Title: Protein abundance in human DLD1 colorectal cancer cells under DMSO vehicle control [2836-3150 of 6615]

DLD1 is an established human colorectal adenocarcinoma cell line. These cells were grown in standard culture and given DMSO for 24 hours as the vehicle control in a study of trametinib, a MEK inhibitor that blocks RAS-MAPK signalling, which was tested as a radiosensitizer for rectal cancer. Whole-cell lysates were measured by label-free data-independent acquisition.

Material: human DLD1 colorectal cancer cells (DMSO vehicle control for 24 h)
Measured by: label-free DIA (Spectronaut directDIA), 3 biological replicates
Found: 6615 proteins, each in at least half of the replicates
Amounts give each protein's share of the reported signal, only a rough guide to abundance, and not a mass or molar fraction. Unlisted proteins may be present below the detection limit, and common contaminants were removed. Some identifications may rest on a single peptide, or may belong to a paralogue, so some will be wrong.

DFFA [O00273]	47 ppm
SMAD4 [Q13485]	47 ppm
TDP2 [O95551]	47 ppm
IMP4 [Q96G21]	47 ppm
CEP350 [H0YD38]	47 ppm, found in 2 of 3
DUS3L [Q96G46]	47 ppm
PDF [Q9HBH1]	47 ppm
CLPTM1 [O96005]	47 ppm
MRPL17 [Q9NRX2]	47 ppm
ZZEF1 [O43149]	47 ppm
LAS1L [Q9Y4W2]	47 ppm
GFAP [K7EPI4]	47 ppm
PARP12 [Q9H0J9]	47 ppm
SH2D4A [Q9H788]	47 ppm
GPR87 [Q9BY21]	47 ppm
ACTR10 [Q9NZ32]	47 ppm
NRBP1 [Q9UHY1]	47 ppm
EPN2 [O95208]	47 ppm
TRMT61A [Q96FX7]	47 ppm
RAP2B [P61225]	47 ppm
NDUFA9 [Q16795]	47 ppm
CCDC12 [Q8WUD4]	47 ppm
ATP2B2 [Q01814]	47 ppm
RIPK1 [Q13546]	47 ppm
MALSU1 [Q96EH3]	47 ppm
MAPKAPK5 [Q8IW41]	47 ppm
PLPP2 [O43688]	47 ppm
LRPAP1 [P30533]	47 ppm
SBF1 [O95248]	47 ppm
CARS2 [Q9HA77]	47 ppm
LAMB1 [P07942]	47 ppm
RAB19 [A4D1S5]	47 ppm
GTF2A2 [P52657]	47 ppm
LACTB [P83111]	47 ppm
RAB3GAP1 [Q15042]	47 ppm
SLC7A1 [P30825]	47 ppm
EHMT2 [Q96KQ7]	47 ppm
LARP4 [Q71RC2]	46 ppm
LRSAM1 [Q6UWE0]	46 ppm
ACBD5 [Q5T8D3]	46 ppm
MAP3K7 [O43318]	46 ppm
DAP3 [P51398]	46 ppm
MAN1A1 [P33908]	46 ppm
IAH1 [Q2TAA2]	46 ppm
ARHGAP27 [Q6ZUM4]	46 ppm
RHPN2 [Q8IUC4]	46 ppm
PNPLA6 [Q8IY17]	46 ppm
A0A0G2JMS6 (Uncharacterized protein)	46 ppm
PREPL [Q4J6C6]	46 ppm
FAM120B [Q96EK7]	46 ppm
RELCH [Q9P260]	46 ppm
PTOV1 [Q86YD1]	46 ppm
RPP38 [P78345]	46 ppm
RTKN [Q9BST9]	46 ppm
ZYG11B [Q9C0D3]	46 ppm
EXOC7 [Q9UPT5]	46 ppm
CYB561D2 [O14569]	46 ppm
TIMM17A [Q99595]	46 ppm
DERA [Q9Y315]	46 ppm
IRF2BP2 [Q7Z5L9]	46 ppm
PRP4K [Q13523]	46 ppm
LRRC57 [Q8N9N7]	46 ppm
PCID2 [Q5JVF3]	46 ppm
SIRT6 [Q8N6T7]	46 ppm
MED12 [Q93074]	46 ppm
TOP2B [Q02880]	46 ppm
MARK2 [Q7KZI7]	46 ppm
SDF4 [Q9BRK5]	46 ppm
DIP2B [Q9P265]	46 ppm
ERAP2 [Q6P179]	46 ppm
PTER [Q96BW5]	46 ppm
NDUFAF4 [Q9P032]	46 ppm
NT5C2 [P49902]	46 ppm
NECAP2 [Q9NVZ3]	46 ppm
FAHD2A [Q96GK7]	46 ppm
ATP13A1 [Q9HD20]	46 ppm
FNTA [P49354]	46 ppm
VPS52 [Q8N1B4]	46 ppm
GPX1 [P07203]	46 ppm
TRAF2 [Q12933]	46 ppm
RDH14 [Q9HBH5]	46 ppm
NCSTN [Q92542]	46 ppm
SUPT4H1 [P63272]	45 ppm
HMOX1 [P09601]	45 ppm
PPHLN1 [Q8NEY8]	45 ppm
EIF2B5 [Q13144]	45 ppm
PTGES2 [Q9H7Z7]	45 ppm
HYAL2 [Q12891]	45 ppm
PCM1 [A0A5H1ZRS1]	45 ppm
WDR26 [A0A499FIZ0]	45 ppm
TMX4 [Q9H1E5]	45 ppm
ITPR3 [Q14573]	45 ppm
MTX2 [O75431]	45 ppm
UBE4A [Q14139]	45 ppm
ARPC1A [Q92747]	45 ppm
NUDT16L1 [Q9BRJ7]	45 ppm
MMADHC [Q9H3L0]	45 ppm
TTC27 [Q6P3X3]	45 ppm
EPS15L1 [Q9UBC2]	45 ppm
STK24 [Q9Y6E0]	45 ppm
HINT1 [P49773]	45 ppm
DBT [P11182]	45 ppm
SRSF4 [Q08170]	45 ppm
NUP35 [Q8NFH5]	45 ppm
PAAF1 [Q9BRP4]	45 ppm
CZIB [Q9NWV4]	45 ppm
RCOR1 [Q9UKL0]	45 ppm
CDK13 [Q14004]	45 ppm
MAD1L1 [Q9Y6D9]	45 ppm
PRSS23 [O95084]	45 ppm
TBL1X [O60907]	45 ppm
DBNL [Q9UJU6]	45 ppm
MKKS [Q9HB66]	45 ppm
PICALM [Q13492]	45 ppm
CEP78 [Q5JTW2]	45 ppm
NSL1 [Q96IY1]	45 ppm
ZNF598 [Q86UK7]	45 ppm
ABCC4 [O15439]	45 ppm
PPP1R9B [Q96SB3]	45 ppm
GOPC [Q9HD26]	45 ppm
UHRF1 [Q96T88]	45 ppm
TAP2 [A0A087WYD6]	45 ppm
SETD7 [Q8WTS6]	45 ppm
TPD52 [P55327]	45 ppm
ATL3 [Q6DD88]	45 ppm
MFF [Q9GZY8]	45 ppm
PNPO [Q9NVS9]	45 ppm
RABGGTB [P53611]	45 ppm
MRPS21 [P82921]	45 ppm
MRPL44 [Q9H9J2]	45 ppm
TACSTD2 [P09758]	45 ppm
CLEC3B [P05452]	45 ppm
LARS2 [Q15031]	45 ppm
MIOS [Q9NXC5]	45 ppm
SYNJ2BP-COX16 [A0A087WYV9]	44 ppm
RBMX2 [Q9Y388]	44 ppm
MRPS12 [O15235]	44 ppm
SNX9 [Q9Y5X1]	44 ppm
CA2 [P00918]	44 ppm
MORF4L1 [Q9UBU8]	44 ppm
VKORC1 [Q9BQB6]	44 ppm
POLA2 [Q14181]	44 ppm
NSA2 [O95478]	44 ppm
GNL3L [Q9NVN8]	44 ppm
PROSER2 [Q86WR7]	44 ppm
STK38 [Q15208]	44 ppm
MINPP1 [Q9UNW1]	44 ppm
PUS7L [Q9H0K6]	44 ppm
NADSYN1 [Q6IA69]	44 ppm
LTN1 [O94822]	44 ppm
IVNS1ABP [Q9Y6Y0]	44 ppm
CNOT3 [O75175]	44 ppm
PRIM2 [P49643]	44 ppm
STAG2 [Q8N3U4]	44 ppm
ALDH4A1 [P30038]	44 ppm
SMARCD2 [Q92925]	44 ppm
INPP1 [P49441]	44 ppm
STRN4 [Q9NRL3]	44 ppm
CHM [P24386]	44 ppm
AKT2 [P31751]	44 ppm
STRIP1 [Q5VSL9]	44 ppm
TOR1A [O14656]	44 ppm
SUZ12 [Q15022]	44 ppm
NBEAL2 [Q6ZNJ1]	44 ppm
ORC4 [O43929]	44 ppm
ITPRID2 [P28290]	44 ppm
IGBP1 [P78318]	44 ppm
PISD [Q9UG56]	44 ppm
BRD2 [P25440]	44 ppm
CCDC25 [Q86WR0]	44 ppm
GOLM1 [Q8NBJ4]	44 ppm
IGF2BP3 [O00425]	44 ppm
NDUFB3 [O43676]	44 ppm
MED4 [Q9NPJ6]	44 ppm
ATG16L1 [Q676U5]	44 ppm
MRPL28 [Q13084]	44 ppm
STX3 [Q13277]	44 ppm
PIK3R4 [Q99570]	43 ppm
NDFIP1 [Q9BT67]	43 ppm
TRMT1L [Q7Z2T5]	43 ppm
NHLRC2 [Q8NBF2]	43 ppm
TNKS1BP1 [Q9C0C2]	43 ppm
MRPL24 [Q96A35]	43 ppm
FADD [Q13158]	43 ppm
GNAQ [P50148]	43 ppm
SPTLC3 [Q9NUV7]	43 ppm
ABCB10 [Q9NRK6]	43 ppm
NOP53 [Q9NZM5]	43 ppm
USP8 [P40818]	43 ppm
PELO [Q9BRX2]	43 ppm
GGACT [Q9BVM4]	43 ppm
ARPIN [Q7Z6K5]	43 ppm
NCKIPSD [Q9NZQ3]	43 ppm
ATG3 [Q9NT62]	43 ppm
SLC30A1 [Q9Y6M5]	43 ppm
MTPN [P58546]	43 ppm
DIAPH2 [O60879]	43 ppm
LRMP [A0A1B0GU45]	43 ppm
DPP9 [Q86TI2]	43 ppm
NDUFV3 [P56181]	43 ppm
CDC25C [P30307]	43 ppm
LDLRAP1 [Q5SW96]	43 ppm
THOC5 [Q13769]	43 ppm
A0A096LPI6 (Utp12 domain-containing protein)	43 ppm
CWC27 [Q6UX04]	43 ppm
MRPS24 [Q96EL2]	43 ppm
ABCC6 [O95255]	43 ppm
C3 [P01024]	43 ppm
STAU2 [Q9NUL3]	43 ppm
SYK [P43405]	43 ppm
APP [P05067]	43 ppm
SCAMP4 [Q969E2]	43 ppm
NFATC2IP [Q8NCF5]	43 ppm
EML2 [O95834]	43 ppm
DARS2 [Q6PI48]	43 ppm
MED23 [Q9ULK4]	43 ppm
UQCR10 [Q9UDW1]	43 ppm
NGDN [Q8NEJ9]	43 ppm
FBXO28 [Q9NVF7]	43 ppm
PPAN [Q9NQ55]	43 ppm
ERGIC2 [Q96RQ1]	43 ppm
SMYD3 [Q9H7B4]	42 ppm
EMC8 [O43402]	42 ppm
TRUB1 [Q8WWH5]	42 ppm
MRPL27 [Q9P0M9]	42 ppm
AP3M1 [Q9Y2T2]	42 ppm
AIDA [Q96BJ3]	42 ppm
MSMO1 [Q15800]	42 ppm
PRIM1 [P49642]	42 ppm
ZFPL1 [O95159]	42 ppm
LCLAT1 [Q6UWP7]	42 ppm
TOX4 [O94842]	42 ppm
POLDIP3 [Q9BY77]	42 ppm
ZNF143 [P52747]	42 ppm
ZC3H7B [Q9UGR2]	42 ppm
AMPD2 [Q01433]	42 ppm
IBA57 [Q5T440]	42 ppm
SPCS1 [A0A5F9YFS9]	42 ppm
POLR1F [Q3B726]	42 ppm
C1orf198 [Q9H425]	42 ppm
MTIF2 [P46199]	42 ppm
SYNRG [Q9UMZ2]	42 ppm
CNIH4 [Q9P003]	42 ppm
TIMM17B [O60830]	42 ppm
NRP1 [O14786]	42 ppm
PIP4K2C [Q8TBX8]	42 ppm
COPS7B [Q9H9Q2]	42 ppm
PARVA [Q9NVD7]	42 ppm
HSD17B8 [Q92506]	42 ppm
WDR75 [Q8IWA0]	42 ppm
MORC2 [Q9Y6X9]	42 ppm
MED16 [Q9Y2X0]	42 ppm
NFYC [Q13952]	42 ppm
CLINT1 [Q14677]	42 ppm
AKAP1 [Q92667]	42 ppm
ENDOG [Q14249]	42 ppm
MAPK9 [P45984]	42 ppm
SMARCD1 [Q96GM5]	41 ppm
C2CD5 [Q86YS7]	41 ppm
CUL4B [Q13620]	41 ppm
HAUS3 [Q68CZ6]	41 ppm
VPS45 [Q9NRW7]	41 ppm
SPAG5 [Q96R06]	41 ppm
PTP4A2 [Q12974]	41 ppm
AGO1 [Q9UL18]	41 ppm
LANCL2 [Q9NS86]	41 ppm
ITPA [Q9BY32]	41 ppm
AK6 [Q9Y3D8]	41 ppm
TBCK [Q8TEA7]	41 ppm
FRG1 [Q14331]	41 ppm
TRMT2A [Q8IZ69]	41 ppm
ROCK1 [Q13464]	41 ppm
LACTB2 [Q53H82]	41 ppm
CDK5 [Q00535]	41 ppm
URB1 [O60287]	41 ppm
AIP [O00170]	41 ppm
ZDHHC5 [Q9C0B5]	41 ppm
YIPF4 [Q9BSR8]	41 ppm
ABHD6 [Q9BV23]	41 ppm
HDAC6 [Q9UBN7]	41 ppm
ASMTL [O95671]	41 ppm
B4GALT1 [P15291]	41 ppm
MRPL2 [Q5T653]	41 ppm
NTHL1 [P78549]	41 ppm
RAD23A [P54725]	41 ppm
ATP6V0A2 [Q9Y487]	41 ppm
PLOD2 [O00469]	41 ppm
PATJ [Q8NI35]	41 ppm
EHHADH [Q08426]	41 ppm
ERAP1 [Q9NZ08]	41 ppm
TTC1 [Q99614]	41 ppm
MANBA [O00462]	41 ppm
PAK6 [Q9NQU5]	41 ppm
TRMT112 [Q9UI30]	41 ppm
ATG5 [Q9H1Y0]	41 ppm
SF3B5 [Q9BWJ5]	41 ppm
SLC4A1AP [Q9BWU0]	41 ppm
CIAPIN1 [Q6FI81]	41 ppm
AP1G2 [O75843]	41 ppm
PLPBP [O94903]	41 ppm
TRAPPC4 [Q9Y296]	41 ppm
VPS33A [Q96AX1]	41 ppm
IREB2 [P48200]	41 ppm
THUMPD3 [Q9BV44]	41 ppm
ADAM15 [Q13444]	41 ppm
PPP1R13L [Q8WUF5]	41 ppm
CTDP1 [Q9Y5B0]	41 ppm
SOX13 [Q9UN79]	41 ppm
HEATR1 [Q9H583]	41 ppm
TP53I3 [Q53FA7]	41 ppm
IRAK4 [Q9NWZ3]	41 ppm
METTL2A [Q96IZ6]	41 ppm
UEVLD [Q8IX04]	41 ppm
DDX3Y [O15523]	41 ppm
SLC44A1 [Q8WWI5]	41 ppm